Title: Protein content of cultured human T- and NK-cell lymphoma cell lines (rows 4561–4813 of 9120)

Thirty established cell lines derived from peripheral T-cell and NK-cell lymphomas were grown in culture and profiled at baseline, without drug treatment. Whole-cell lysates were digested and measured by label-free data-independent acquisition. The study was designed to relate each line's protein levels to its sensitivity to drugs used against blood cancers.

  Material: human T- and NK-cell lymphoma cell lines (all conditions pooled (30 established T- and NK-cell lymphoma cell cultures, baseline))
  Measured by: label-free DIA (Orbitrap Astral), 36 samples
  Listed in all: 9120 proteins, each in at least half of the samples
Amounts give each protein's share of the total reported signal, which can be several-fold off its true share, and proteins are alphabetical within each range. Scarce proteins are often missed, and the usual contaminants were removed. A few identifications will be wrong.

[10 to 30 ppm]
  Mth938 domain-containing protein (AAMDC)
  Adrenocortical dysplasia protein homolog (ACD)
  Actin-related protein 6 (ACTR6)
  Zinc finger protein AEBP2 (AEBP2)
  Arf-GAP with GTPase, ANK repeat and PH domain-containing protein 3 (AGAP3)
  A-kinase anchor protein 6 (AKAP6)
  RAC-beta serine/threonine-protein kinase (AKT2)
  Alpha-1,3/1,6-mannosyltransferase ALG2 (ALG2)
  Nuclear protein AMMECR1 (AMMECR1)
  Mineralization regulator ANKH (ANKH)
  Ankyrin repeat domain-containing protein 13A (ANKRD13A)
  Serine/threonine-protein phosphatase 6 regulatory ankyrin repeat subunit C (ANKRD52)
  AP-4 complex subunit epsilon-1 (AP4E1)
  AP-4 complex subunit sigma-1 (AP4S1)
  Apoptosis-resistant E3 ubiquitin protein ligase 1 (AREL1)
  ADP-ribosylation factor-related protein 1 (ARFRP1)
  Rho GTPase-activating protein 18 (ARHGAP18)
  AT-rich interactive domain-containing protein 4A (ARID4A)
  Ankyrin repeat and SOCS box protein 2 (ASB2)
  Argininosuccinate lyase (ASL)
  ATPase family AAA domain-containing protein 5 (ATAD5)
  Autophagy-related protein 16-1 (ATG16L1)
  Endoplasmic reticulum transmembrane helix translocase (ATP13A1)
  Plasma membrane calcium-transporting ATPase 1 (ATP2B1)
  Plasma membrane calcium-transporting ATPase 4 (ATP2B4)
  Renin receptor (ATP6AP2)
  Beta-1,4-galactosyltransferase 1 (B4GALT1)
  Beta-1,4-galactosyltransferase 3 (B4GALT3)
  BAG family molecular chaperone regulator 3 (BAG3)
  BAG family molecular chaperone regulator 4 (BAG4)
  B-cell receptor-associated protein 29 (BCAP29)
  BolA-like protein 1 (BOLA1)
  Serine hydrolase BPHL (BPHL)
  BRCA1-associated protein (BRAP)
  Bromodomain-containing protein 9 (BRD9)
  Biotinidase (BTD)
  Uncharacterized protein C1orf122 (C1orf122)
  Complement C1r subcomponent-like protein (C1RL)
  Caspase activity and apoptosis inhibitor 1 (CAAP1)
  Peripheral plasma membrane protein CASK (CASK)
  E3 SUMO-protein ligase CBX4 (CBX4)
  Coiled-coil domain-containing protein 32 (CCDC32)
  Cyclin-C (CCNC)
  Mitochondrial tRNA methylthiotransferase CDK5RAP1 (CDK5RAP1)
  Cyclin-dependent kinase inhibitor 1B (CDKN1B)
  Charged multivesicular body protein 3 (CHMP3)
  Cytoskeleton-associated protein 2-like (CKAP2L)
  Claspin (CLSPN)
  Clusterin (CLU)
  Cytochrome c oxidase subunit 7A2, mitochondrial (COX7A2)
  EF-hand calcium-binding domain-containing protein 4B (CRACR2A)
  CTD small phosphatase-like protein 2 (CTDSPL2)
  Pre-mRNA-splicing factor CWC25 homolog (CWC25)
  CXXC-type zinc finger protein 1 (CXXC1)
  Cytochrome P450 20A1 (CYP20A1)
  D-2-hydroxyglutarate dehydrogenase, mitochondrial (D2HGDH)
  ATP-dependent DNA helicase DDX31 (DDX31)
  DENN domain-containing protein 1B (DENND1B)
  DENN domain-containing protein 5A (DENND5A)
  ATP-dependent RNA helicase DHX33 (DHX33)
  DmX-like protein 1 (DMXL1)
  Dynamin-binding protein (DNMBP)
  UDP-N-acetylglucosamine--dolichyl-phosphate N-acetylglucosaminephosphotransferase (DPAGT1)
  2-(3-amino-3-carboxypropyl)histidine synthase subunit 1 (DPH1)
  Kinetochore-associated protein DSN1 homolog (DSN1)
  Dual serine/threonine and tyrosine protein kinase (DSTYK)
  tRNA-uridine aminocarboxypropyltransferase 1 (DTWD1)
  Dual specificity protein phosphatase 3 (DUSP3)
  Segment polarity protein dishevelled homolog DVL-1 (DVL1)
  Dynein light chain Tctex-type 3 (DYNLT3)
  EEF1A lysine methyltransferase 1 (EEF1AKMT1)
  Endoplasmic reticulum membrane protein complex subunit 7 (EMC7)
  EGF domain-specific O-linked N-acetylglucosamine transferase (EOGT)
  Protein 4.1 (EPB41)
  Bifunctional epoxide hydrolase 2 (EPHX2)
  ELKS/Rab6-interacting/CAST family member 1 (ERC1)
  Endoplasmic reticulum-Golgi intermediate compartment protein 1 (ERGIC1)
  Erlin-1 (ERLIN1)
  40-kDa huntingtin-associated protein (F8A1)
  Probable fibrosin-1 (FBRS)
  F-box/LRR-repeat protein 12 (FBXL12)
  F-box only protein 30 (FBXO30)
  F-box/WD repeat-containing protein 11 (FBXW11)
  Fermitin family homolog 1 (FERMT1)
  FIGNL1-interacting regulator of recombination and mitosis (FIRRM)
  FAD-dependent oxidoreductase domain-containing protein 1 (FOXRED1)
  Lysosomal alpha-glucosidase (GAA)
  Guanylate-binding protein 4 (GBP4)
  Ganglioside-induced differentiation-associated protein 2 (GDAP2)
  Glucocorticoid modulatory element-binding protein 2 (GMEB2)
  Golgin subfamily B member 1 (GOLGB1)
  GPI-anchor transamidase component GPAA1 (GPAA1)
  Glutathione S-transferase C-terminal domain-containing protein (GSTCD)
  Translation factor GUF1, mitochondrial (GUF1)
  Histone H1.2 (H1-2)
  Intracellular hyaluronan-binding protein 4 (HABP4)
  Histone deacetylase 4 (HDAC4)
  Hepatoma-derived growth factor-related protein 3 (HDGFL3)
  HEAT repeat-containing protein 6 (HEATR6)
  Holliday junction recognition protein (HJURP)
  Serine protease HTRA2, mitochondrial (HTRA2)
  Isoamyl acetate-hydrolyzing esterase 1 homolog (IAH1)
  Interferon-induced transmembrane protein 3 (IFITM3)
  Interleukin-1 receptor accessory protein (IL1RAP)
  Interleukin-1 receptor-associated kinase 1 (IRAK1)
  Integrin alpha-L (ITGAL)
  Tyrosine-protein kinase JAK1 (JAK1)
  Junction-mediating and -regulatory protein (JMY)
  BTB/POZ domain-containing protein KCTD5 (KCTD5)
  Lysine-specific demethylase 2A (KDM2A)
  Ketohexokinase (KHK)
  Kinesin-like protein KIF20A (KIF20A)
  Kinesin-like protein KIF23 (KIF23)
  Chromosome-associated kinesin KIF4A (KIF4A)
  Kelch-like protein 11 (KLHL11)
  Outer kinetochore KNL1 complex subunit KNL1 (KNL1)
  LIM domain-binding protein 1 (LDB1)
  Galectin-8 (LGALS8)
  DNA ligase 4 (LIG4)
  Prolow-density lipoprotein receptor-related protein 1 (LRP1)
  Microtubule-associated protein 10 (MAP10)
  MAP7 domain-containing protein 3 (MAP7D3)
  Myristoylated alanine-rich C-kinase substrate (MARCKS)
  Mitochondrial antiviral-signaling protein (MAVS)
  Membrane-bound acylglycerophosphatidylinositol O-acyltransferase MBOAT7 (MBOAT7)
  Methylmalonyl-CoA epimerase, mitochondrial (MCEE)
  Male-enhanced antigen 1 (MEA1)
  Mediator of RNA polymerase II transcription subunit 25 (MED25)
  tRNA N(3)-cytidine methyltransferase METTL2B (METTL2B)
  E3 ubiquitin-protein ligase MIB2 (MIB2)
  Target of rapamycin complex subunit LST8 (MLST8)
  Methylmalonic aciduria type A protein, mitochondrial (MMAA)
  Protein MMS22-like (MMS22L)
  Large ribosomal subunit protein bL32m (MRPL32)
  Large ribosomal subunit protein bL33m (MRPL33)
  RNA-binding protein Musashi homolog 1 (MSI1)
  Methionyl-tRNA formyltransferase, mitochondrial (MTFMT)
  Methenyltetrahydrofolate synthase domain-containing protein (MTHFSD)
  Interferon-induced GTP-binding protein Mx1 (MX1)
  Unconventional myosin-XIX (MYO19)
  Unconventional myosin-If (MYO1F)
  NEDD4-binding protein 1 (N4BP1)
  SOSS complex subunit B1 (NABP2)
  Nucleosome assembly protein 1-like 5 (NAP1L5)
  Nck-associated protein 1-like (NCKAP1L)
  Nuclear receptor coactivator 7 (NCOA7)
  Nuclear receptor corepressor 1 (NCOR1)
  NADH dehydrogenase [ubiquinone] 1 alpha subcomplex assembly factor 8 (NDUFAF8)
  Neuroepithelial cell-transforming gene 1 protein (NET1)
  Deaminated glutathione amidase (NIT1)
  NPC1-like intracellular cholesterol transporter 1 (NPC1L1)
  Non-structural maintenance of chromosomes element 4 homolog A (NSMCE4A)
  Cytosolic 5'-nucleotidase 3A (NT5C3A)
  Protein N-terminal asparagine amidohydrolase (NTAN1)
  Iron-sulfur cluster transfer protein NUBPL (NUBPL)
  Tudor-interacting repair regulator protein (NUDT16L1)
  Transmembrane prolyl 4-hydroxylase (P4HTM)
  Palladin (PALLD)
  PAN2-PAN3 deadenylation complex subunit PAN3 (PAN3)
  [Pyruvate dehydrogenase (acetyl-transferring)] kinase isozyme 1, mitochondrial (PDK1)
  Peroxisomal ATPase PEX1 (PEX1)
  Peroxisomal membrane protein PEX14 (PEX14)
  6-phosphofructo-2-kinase/fructose-2,6-bisphosphatase 1 (PFKFB1)
  Pyroglutamyl-peptidase 1 (PGPEP1)
  Polyhomeotic-like protein 3 (PHC3)
  Phosphorylase b kinase gamma catalytic chain, liver/testis isoform (PHKG2)
  1-phosphatidylinositol 3-phosphate 5-kinase (PIKFYVE)
  Phosphatidylinositol 4-phosphate 5-kinase type-1 alpha (PIP5K1A)
  Pleckstrin (PLEK)
  Pleckstrin homology domain-containing family F member 1 (PLEKHF1)
  DNA-directed RNA polymerase III subunit RPC3 (POLR3C)
  cAMP-dependent protein kinase type II-beta regulatory subunit (PRKAR2B)
  Protein kinase C iota type (PRKCI)
  Homologous-pairing protein 2 homolog (PSMC3IP)
  Prostaglandin reductase 2 (PTGR2)
  Inactive tyrosine-protein kinase 7 (PTK7)
  Ras-related protein Rab-22A (RAB22A)
  Ras-related protein Rab-24 (RAB24)
  Ras-related protein Rab-7L1 (RAB29)
  Ras-related protein Rab-6C (RAB6C)
  E3 ubiquitin-protein ligase RAD18 (RAD18)
  Ras-related protein Rap-1A (RAP1A)
  Rap guanine nucleotide exchange factor 1 (RAPGEF1)
  Putative ribosome-binding factor A, mitochondrial (RBFA)
  Receptor expression-enhancing protein 4 (REEP4)
  Mitochondrial Rho GTPase 2 (RHOT2)
  Rapamycin-insensitive companion of mTOR (RICTOR)
  RecQ-mediated genome instability protein 2 (RMI2)
  Ribonuclease H1 (RNASEH1)
  E3 ubiquitin-protein ligase RNF123 (RNF123)
  E3 ubiquitin-protein ligase RNF25 (RNF25)
  RNA polymerase II-associated protein 1 (RPAP1)
  Small ribosomal subunit protein eS4, Y isoform 1 (RPS4Y1)
  Histone deacetylase complex subunit SAP30 (SAP30)
  Selenocysteine lyase (SCLY)
  Protein scribble homolog (SCRIB)
  Succinate dehydrogenase assembly factor 3, mitochondrial (SDHAF3)
  P-selectin glycoprotein ligand 1 (SELPLG)
  Semaphorin-4D (SEMA4D)
  Sentrin-specific protease 1 (SENP1)
  O-phosphoseryl-tRNA(Sec) selenium transferase (SEPSECS)
  Probable helicase senataxin (SETX)
  Nucleotide exchange factor SIL1 (SIL1)
  SIN3-HDAC complex-associated factor (SINHCAF)
  Ski oncogene (SKI)
  Sodium-dependent phosphate transporter 1 (SLC20A1)
  Probable RNA polymerase II nuclear localization protein SLC7A6OS (SLC7A6OS)
  Beta-2-syntrophin (SNTB2)
  Sterol O-acyltransferase 1 (SOAT1)
  Son of sevenless homolog 1 (SOS1)
  Spermatogenesis-associated serine-rich protein 2 (SPATS2)
  Spindlin interactor and repressor of chromatin-binding protein (SPINDOC)
  28S rRNA (uridine-N(3))-methyltransferase (SPOUT1)
  Single-stranded DNA-binding protein 4 (SSBP4)
  Striatin-3 (STRN3)
  Pre-mRNA-splicing factor SYF2 (SYF2)
  TGF-beta-activated kinase 1 and MAP3K7-binding protein 2 (TAB2)
  Transcription initiation factor TFIID subunit 12 (TAF12)
  Transcription initiation factor TFIID subunit 9 (TAF9)
  Thrombospondin type-1 domain-containing protein 1 (THSD1)
  Mitochondrial import inner membrane translocase subunit Tim10 (TIMM10)
  Protein O-mannosyl-transferase TMTC3 (TMTC3)
  Thioredoxin-related transmembrane protein 4 (TMX4)
  Tumor necrosis factor alpha-induced protein 3 (TNFAIP3)
  Quinone oxidoreductase PIG3 (TP53I3)
  TNF receptor-associated factor 2 (TRAF2)
  Trafficking protein particle complex subunit 6A (TRAPPC6A)
  tRNA (guanine(10)-N(2))-methyltransferase TRMT11 (TRMT11)
  Pseudouridylate synthase TRUB2, mitochondrial (TRUB2)
  Tetratricopeptide repeat protein 7A (TTC7A)
  Thioredoxin-like protein 4B (TXNL4B)
  Ubiquitin-like modifier-activating enzyme 7 (UBA7)
  UbiA prenyltransferase domain-containing protein 1 (UBIAD1)
  E3 ubiquitin-protein ligase UBR3 (UBR3)
  RING finger protein unkempt homolog (UNK)
  Uracil phosphoribosyltransferase homolog (UPRT)
  Unhealthy ribosome biogenesis protein 2 homolog (URB2)
  Ubiquitin carboxyl-terminal hydrolase 25 (USP25)
  Ubiquitin carboxyl-terminal hydrolase 28 (USP28)
  Ubiquitin carboxyl-terminal hydrolase 36 (USP36)
  von Hippel-Lindau disease tumor suppressor (VHL)
  VPS35 endosomal protein-sorting factor-like (VPS35L)
  Vacuolar protein sorting-associated protein 72 homolog (VPS72)
  Vacuolar protein sorting-associated protein 8 homolog (VPS8)
  Vesicle transport through interaction with t-SNAREs homolog 1A (VTI1A)
  WD repeat-containing protein 47 (WDR47)
  WD repeat-containing protein 91 (WDR91)
  WD repeat-containing protein WRAP73 (WRAP73)
  NEDD4-like E3 ubiquitin-protein ligase WWP1 (WWP1)
  Zinc finger TRAF-type-containing protein 1 (ZFTRAF1)
  Zinc finger FYVE domain-containing protein 16 (ZFYVE16)
  Zinc finger MYM-type protein 2 (ZMYM2)
  Zinc finger MYM-type protein 4 (ZMYM4)